## Protein kinase superfamily protein (ATMAP4K), Arabidopsis thaliana

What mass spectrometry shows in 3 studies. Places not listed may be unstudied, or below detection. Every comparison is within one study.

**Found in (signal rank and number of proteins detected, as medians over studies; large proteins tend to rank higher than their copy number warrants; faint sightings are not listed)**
root	no. 3300 of 4800 (1 study)
whole plant	no. 5300 of 10000 (1 study)
seed	no. 5100 of 7800 (1 study)